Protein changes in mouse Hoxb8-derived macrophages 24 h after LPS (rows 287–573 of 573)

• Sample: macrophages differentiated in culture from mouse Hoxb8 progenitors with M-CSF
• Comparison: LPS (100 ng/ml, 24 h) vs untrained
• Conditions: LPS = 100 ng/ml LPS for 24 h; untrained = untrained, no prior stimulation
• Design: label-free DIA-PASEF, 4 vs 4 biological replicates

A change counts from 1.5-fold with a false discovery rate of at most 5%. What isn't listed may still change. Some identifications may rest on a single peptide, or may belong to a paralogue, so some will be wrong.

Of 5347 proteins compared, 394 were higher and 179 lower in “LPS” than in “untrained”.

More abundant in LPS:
• Rnf139; 2.8x, 3/3 agree, q=0.02
• 1600014C10Rik; 2.8x, 4/4 agree, q=0.0004
• Slc25a22; 2.8x, 4/4 agree, q=3e-05
• Hck; 2.7x, 4/4 agree, q=2e-05
• C4b; 2.7x, 4/4 agree, q=0.0002
• Tma16; 2.7x, 4/4 agree, q=0.04
• Uba7; 2.7x, 4/4 agree, q=2e-05
• Tnfrsf26; 2.7x, 4/4 agree, q=0.0003
• Parp10; 2.7x, 4/4 agree, q=0.001
• Fndc3a; 2.7x, 4/4 agree, q=1e-05
• Igsf8; 2.7x, 4/4 agree, q=0.0007
• Tnfrsf1b; 2.7x, 4/4 agree, q=0.001
• Nrp2; 2.7x, 4/4 agree, q=5e-05
• Znfx1; 2.7x, 4/4 agree, q=1e-05
• F10; 2.7x, 4/4 agree, q=0.001
• Alas1; 2.7x, 4/4 agree, q=0.0004
• Helz2; 2.7x, 4/4 agree, q=0.009
• Usb1; 2.6x, 3/3 agree, q=0.009
• Rgl1; 2.6x, 4/4 agree, q=0.0007
• Samd9l; 2.6x, 4/4 agree, q=2e-05
• Clic4; 2.6x, 4/4 agree, q=0.0002
• Usp25; 2.6x, 4/4 agree, q=0.0002
• Glipr2; 2.5x, 4/4 agree, q=0.02
• Tmem115; 2.5x, 2/2 agree, q=0.04
• Fmnl2; 2.5x, 4/4 agree, q=0.007
• B2m; 2.5x, 4/4 agree, q=0.0002
• Rnf114; 2.5x, 4/4 agree, q=0.002
• Tifa; 2.5x, 4/4 agree, q=0.0003
• Dennd1b; 2.5x, 2/2 agree, q=0.02
• Morc3; 2.5x, 4/4 agree, q=0.0002
• Pcdhga1; 2.5x, 2/2 agree, q=0.02
• Ube2l6; 2.5x, 4/4 agree, q=0.04
• Pstpip2; 2.5x, 4/4 agree, q=6e-05
• Dtx2; 2.5x, 3/3 agree, q=0.02
• Tor1aip2; 2.5x, 4/4 agree, q=0.0003
• Slc31a1; 2.5x, 4/4 agree, q=0.003
• Itpr1; 2.4x, 4/4 agree, q=0.02
• Sema4a; 2.4x, 3/3 agree, q=0.02
• Trim21; 2.4x, 4/4 agree, q=0.0002
• Themis2; 2.4x, 4/4 agree, q=5e-05
• Oas1a; 2.4x, 4/4 agree, q=0.007
• Slc30a1; 2.4x, 4/4 agree, q=0.001
• Plod3; 2.4x, 4/4 agree, q=2e-05
• Cpeb4; 2.4x, 4/4 agree, q=9e-05
• Gbp9; 2.4x, 4/4 agree, q=1e-05
• Daam1; 2.4x, 4/4 agree, q=0.006
• Lilrb3; 2.4x, 4/4 agree, q=0.0002
• Il18; 2.3x, 4/4 agree, q=0.02
• Slc11a1; 2.3x, 4/4 agree, q=0.006
• Sh2b2; 2.3x, 4/4 agree, q=0.02
• St3gal1; 2.3x, 4/4 agree, q=0.0009
• Malt1; 2.3x, 4/4 agree, q=9e-05
• Dck; 2.3x, 4/4 agree, q=0.002
• Azi2; 2.3x, 4/4 agree, q=0.007
• Ccl7; 2.3x, 4/4 agree, q=0.02
• Lgals8; 2.3x, 4/4 agree, q=0.0007
• Plekhg1; 2.3x, 4/4 agree, q=0.01
• Nsd3; 2.3x, 4/4 agree, q=0.0004
• Ddhd1; 2.3x, 4/4 agree, q=0.0006
• Serpinb9; 2.2x, 4/4 agree, q=0.007
• Adap2; 2.2x, 4/4 agree, q=0.0007
• Lst1; 2.2x, 4/4 agree, q=0.02
• Setdb2; 2.2x, 4/4 agree, q=0.006
• Ppfibp2; 2.2x, 4/4 agree, q=0.0003
• Rap2a; 2.2x, 4/4 agree, q=0.02
• Flnb; 2.2x, 4/4 agree, q=0.0002
• Ptprj; 2.2x, 4/4 agree, q=0.0002
• Mllt3; 2.2x, 4/4 agree, q=0.04
• Cnp; 2.2x, 4/4 agree, q=5e-05
• Ripk2; 2.2x, 4/4 agree, q=0.008
• Cdh23; 2.2x, 2/2 agree, q=0.02
• Fcer1g; 2.1x, 4/4 agree, q=0.04
• Psme2; 2.1x, 4/4 agree, q=4e-05
• Lrrc8c; 2.1x, 4/4 agree, q=0.009
• Cemip2; 2.1x, 4/4 agree, q=0.001
• Sppl2a; 2.1x, 4/4 agree, q=0.004
• Arf4; 2.1x, 4/4 agree, q=0.003
• Riox2; 2.1x, 4/4 agree, q=0.005
• Rhbdf2; 2.1x, 4/4 agree, q=0.004
• Dcp2; 2.1x, 4/4 agree, q=0.01
• Stxbp3; 2.1x, 4/4 agree, q=0.0002
• Itga5; 2.1x, 4/4 agree, q=0.0003
• Tmcc3; 2.1x, 4/4 agree, q=0.002
• Mocs2; 2.1x, 4/4 agree, q=0.005
• Stxbp1; 2.1x, 4/4 agree, q=0.005
• Slc23a2; 2.1x, 4/4 agree, q=0.01
• Mlkl; 2.1x, 4/4 agree, q=0.0002
• Parp12; 2x, 4/4 agree, q=0.0006
• Stau1; 2x, 4/4 agree, q=0.005
• Il7r; 2x, 4/4 agree, q=0.002
• Cd200r4; 2x, 4/4 agree, q=0.01
• Znf800; 2x, 4/4 agree, q=0.006
• Slc6a8; 2x, 4/4 agree, q=0.01
• Psme1; 2x, 4/4 agree, q=2e-05
• Scarb2; 2x, 4/4 agree, q=0.01
• Marf1; 2x, 3/3 agree, q=0.05
• Rab5if; 2x, 4/4 agree, q=0.05
• Tgfbi; 2x, 4/4 agree, q=0.02
• Abcb1a; 2x, 4/4 agree, q=0.0002
• Pfkfb3; 2x, 4/4 agree, q=0.04
• Lect2; 2x, 3/3 agree, q=0.02
• Cd47; 2x, 4/4 agree, q=0.02
• Tdrd7; 2x, 4/4 agree, q=0.0004
• Spred1; 2x, 4/4 agree, q=0.03
• Aoah; 2x, 4/4 agree, q=0.0003
• Casp1; 2x, 4/4 agree, q=9e-05
• Ly75; 2x, 4/4 agree, q=0.01
• Pik3ap1; 2x, 4/4 agree, q=0.0002
• C3; 1.9x, 4/4 agree, q=0.0008
• Ebp; 1.9x, 3/3 agree, q=0.04
• Tnfaip3; 1.9x, 4/4 agree, q=0.02
• Snx10; 1.9x, 4/4 agree, q=0.009
• Csf2rb; 1.9x, 4/4 agree, q=0.02
• Ehd1; 1.9x, 4/4 agree, q=5e-05
• Ankle2; 1.9x, 4/4 agree, q=0.0002
• Slc3a2; 1.9x, 4/4 agree, q=0.002
• Stat3; 1.9x, 4/4 agree, q=0.0002
• Sdc3; 1.9x, 4/4 agree, q=0.002
• Nadk; 1.9x, 4/4 agree, q=0.001
• Mitd1; 1.9x, 4/4 agree, q=0.02
• Mtmr14; 1.9x, 4/4 agree, q=0.01
• Aif1; 1.9x, 4/4 agree, q=0.02
• Crlf2; 1.9x, 4/4 agree, q=0.01
• Slc7a8; 1.9x, 4/4 agree, q=0.03
• Gsdmd; 1.9x, 4/4 agree, q=0.01
• Irf5; 1.9x, 4/4 agree, q=0.0007
• Rap2c; 1.9x, 4/4 agree, q=0.0003
• Lacc1; 1.9x, 4/4 agree, q=0.0006
• Ncoa7; 1.9x, 4/4 agree, q=0.004
• Ankrd17; 1.9x, 4/4 agree, q=0.002
• Resf1; 1.9x, 4/4 agree, q=0.02
• Psmb10; 1.9x, 4/4 agree, q=0.04
• Coa5; 1.9x, 4/4 agree, q=0.0003
• Relb; 1.9x, 4/4 agree, q=0.02
• Fam241a; 1.9x, 4/4 agree, q=0.05
• Tank; 1.9x, 4/4 agree, q=0.01
• Nfxl1; 1.9x, 4/4 agree, q=0.0005
• Rab20; 1.9x, 4/4 agree, q=0.02
• Rmdn3; 1.8x, 4/4 agree, q=0.004
• Tor1aip1; 1.8x, 4/4 agree, q=0.0002
• Ccdc25; 1.8x, 4/4 agree, q=0.001
• Lyn; 1.8x, 4/4 agree, q=0.001
• Lrrc25; 1.8x, 4/4 agree, q=0.0009
• Nlrp3; 1.8x, 4/4 agree, q=0.01
• Cd300lf; 1.8x, 4/4 agree, q=0.001
• Pdk3; 1.8x, 4/4 agree, q=0.01
• Rtn3; 1.8x, 4/4 agree, q=0.002
• Sowahc; 1.8x, 4/4 agree, q=0.02
• Abcg1; 1.8x, 4/4 agree, q=0.008
• Serpinb1a; 1.8x, 4/4 agree, q=0.02
• P2rx4; 1.8x, 4/4 agree, q=0.0007
• Kmt5a; 1.8x, 3/3 agree, q=0.03
• Igf2; 1.8x, 4/4 agree, q=0.02
• Cybb; 1.8x, 4/4 agree, q=0.002
• Prkx; 1.8x, 4/4 agree, q=0.002
• Cant1; 1.8x, 4/4 agree, q=0.01
• Lcp2; 1.8x, 4/4 agree, q=0.003
• Zyx; 1.8x, 4/4 agree, q=0.01
• Ahnak2; 1.8x, 4/4 agree, q=0.009
• Ccl9; 1.7x, 4/4 agree, q=0.002
• Parp3; 1.7x, 4/4 agree, q=0.001
• Itpkb; 1.7x, 4/4 agree, q=0.01
• Ctsc; 1.7x, 4/4 agree, q=0.002
• Clcn7; 1.7x, 4/4 agree, q=0.006
• Mgll; 1.7x, 4/4 agree, q=0.002
• Nampt; 1.7x, 4/4 agree, q=0.001
• Pvr; 1.7x, 4/4 agree, q=0.05
• Crybg1; 1.7x, 4/4 agree, q=0.005
• Tmbim6; 1.7x, 4/4 agree, q=0.01
• Kpna3; 1.7x, 4/4 agree, q=0.0007
• Dnajc5; 1.7x, 4/4 agree, q=0.03
• Carhsp1; 1.7x, 4/4 agree, q=0.001
• Wls; 1.7x, 4/4 agree, q=0.01
• Tnni3k; 1.7x, 3/3 agree, q=0.004
• Ddx24; 1.7x, 4/4 agree, q=0.002
• Tmed2; 1.7x, 4/4 agree, q=0.02
• Rel; 1.7x, 4/4 agree, q=0.003
• Gna13; 1.7x, 4/4 agree, q=0.001
• Cdc42ep4; 1.7x, 4/4 agree, q=0.008
• Cers6; 1.7x, 4/4 agree, q=0.03
• C3ar1; 1.7x, 4/4 agree, q=0.05
• Papss2; 1.7x, 4/4 agree, q=0.04
• Dnajc1; 1.7x, 4/4 agree, q=0.02
• Chil3; 1.7x, 4/4 agree, q=0.02
• Erap1; 1.7x, 4/4 agree, q=0.0009
• Lemd2; 1.7x, 4/4 agree, q=0.02
• F7; 1.7x, 4/4 agree, q=0.03
• Cln5; 1.7x, 4/4 agree, q=0.009
• Irak2; 1.7x, 4/4 agree, q=0.03
• Trir; 1.6x, 4/4 agree, q=0.04
• Nbr1; 1.6x, 4/4 agree, q=0.03
• Cybc1; 1.6x, 4/4 agree, q=0.007
• Gk; 1.6x, 4/4 agree, q=0.003
• Bst1; 1.6x, 4/4 agree, q=0.02
• Tmc5; 1.6x, 3/3 agree, q=0.01
• Rer1; 1.6x, 4/4 agree, q=0.04
• Micall2; 1.6x, 4/4 agree, q=0.01
• Vrk2; 1.6x, 4/4 agree, q=0.003
• Serhl; 1.6x, 4/4 agree, q=0.01
• Rap1b; 1.6x, 4/4 agree, q=0.02
• Pcf11; 1.6x, 3/3 agree, q=0.02
• Ift22; 1.6x, 4/4 agree, q=0.01
• Tcirg1; 1.6x, 4/4 agree, q=0.008
• Fnbp1l; 1.6x, 4/4 agree, q=0.02
• Cntnap4; 1.6x, 4/4 agree, q=0.04
• Rab22a; 1.6x, 4/4 agree, q=0.02
• Trim56; 1.6x, 4/4 agree, q=0.02
• Vcpip1; 1.6x, 4/4 agree, q=0.002
• Rab12; 1.6x, 4/4 agree, q=0.01
• Ikbke; 1.6x, 4/4 agree, q=0.006
• Zdhhc5; 1.6x, 4/4 agree, q=0.05
• Ugt1a7; 1.6x, 4/4 agree, q=0.02
• Uba5; 1.6x, 4/4 agree, q=0.04
• Chd1; 1.6x, 4/4 agree, q=0.05
• Max; 1.6x, 4/4 agree, q=0.004
• Iqsec2; 1.6x, 4/4 agree, q=0.02
• Tmx3; 1.6x, 4/4 agree, q=0.004
• Dnaja1; 1.6x, 4/4 agree, q=0.0007
• Lrch1; 1.6x, 4/4 agree, q=0.02
• Gmppb; 1.6x, 4/4 agree, q=0.007
• Mettl7a1; 1.6x, 4/4 agree, q=0.05
• Aim2; 1.6x, 4/4 agree, q=0.006
• Sdhaf2; 1.6x, 4/4 agree, q=0.02
• Hk2; 1.6x, 4/4 agree, q=0.006
• Ppp2r5a; 1.6x, 4/4 agree, q=0.004
• Baiap2; 1.5x, 4/4 agree, q=0.003
• Ubxn4; 1.5x, 4/4 agree, q=0.04
• Golga3; 1.5x, 4/4 agree, q=0.002
• Tut7; 1.5x, 4/4 agree, q=0.01
• Denr; 1.5x, 4/4 agree, q=0.006
• Pnpt1; 1.5x, 4/4 agree, q=0.001
• Cd14; 1.5x, 4/4 agree, q=0.009
• Plcl2; 1.5x, 4/4 agree, q=0.005
• Acp2; 1.5x, 4/4 agree, q=0.008
• Naglu; 1.5x, 4/4 agree, q=0.03
• Plcb3; 1.5x, 4/4 agree, q=0.009
• Spen; 1.5x, 4/4 agree, q=0.04
• Anpep; 1.5x, 4/4 agree, q=0.001
• Ralb; 1.5x, 4/4 agree, q=0.006
• Plek; 1.5x, 4/4 agree, q=0.02
• Hmox1; 1.5x, 4/4 agree, q=0.04
• Ccdc134; 1.5x, 4/4 agree, q=0.02
• Arl8b; 1.5x, 4/4 agree, q=0.001

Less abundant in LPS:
• Exosc10; 1.6x, 4/4 agree, q=0.006
• Msh6; 1.6x, 2/2 agree, q=0.03
• Ddx27; 1.6x, 4/4 agree, q=0.003
• Qki; 1.6x, 4/4 agree, q=0.01
• Ubqln2; 1.6x, 4/4 agree, q=0.02
• Ctnna1; 1.6x, 4/4 agree, q=0.02
• Mtss1; 1.6x, 4/4 agree, q=0.02
• Ftsj3; 1.6x, 4/4 agree, q=0.005
• Smc2; 1.6x, 4/4 agree, q=0.0007
• Cyp4v2; 1.6x, 4/4 agree, q=0.05
• Retsat; 1.6x, 4/4 agree, q=0.02
• Fto; 1.6x, 3/3 agree, q=0.04
• Gabpa; 1.6x, 4/4 agree, q=0.04
• Rsl1d1; 1.6x, 4/4 agree, q=0.005
• Nop53; 1.6x, 4/4 agree, q=0.009
• Ubr7; 1.6x, 4/4 agree, q=0.05
• Akap10; 1.6x, 4/4 agree, q=0.01
• Skiv2l; 1.6x, 4/4 agree, q=0.02
• Nop2; 1.6x, 4/4 agree, q=0.01
• Cav2; 1.6x, 3/3 agree, q=0.05
• Dnase1l1; 1.6x, 4/4 agree, q=0.03
• Tpx2; 1.6x, 3/3 agree, q=0.04
• Arhgef6; 1.6x, 4/4 agree, q=0.002
• Ddx47; 1.6x, 4/4 agree, q=0.02
• Ldlrap1; 1.6x, 4/4 agree, q=0.03
• Utp3; 1.5x, 4/4 agree, q=0.04
• Soga1; 1.5x, 4/4 agree, q=0.04
• Rpl7l1; 1.5x, 4/4 agree, q=0.01
• Rfc3; 1.5x, 4/4 agree, q=0.03
• Uhrf2; 1.5x, 4/4 agree, q=0.02
• Dok2; 1.5x, 4/4 agree, q=0.01
• Sdhb; 1.5x, 4/4 agree, q=0.005
• Smc4; 1.5x, 4/4 agree, q=0.005
• Irak4; 1.5x, 4/4 agree, q=0.03
• Atp7a; 1.5x, 4/4 agree, q=0.02
• Gtf3c4; 1.5x, 4/4 agree, q=0.03
• Ifi207; 1.5x, 4/4 agree, q=0.02
• Igf2r; 1.5x, 4/4 agree, q=0.002
• Rps19bp1; 1.5x, 4/4 agree, q=0.03
• Snx24; 1.5x, 4/4 agree, q=0.01
• Irf2bp2; 1.5x, 4/4 agree, q=0.04
• Rpa3; 1.5x, 4/4 agree, q=0.03
• Ubtf; 1.5x, 4/4 agree, q=0.002
• Rfc4; 1.5x, 4/4 agree, q=0.02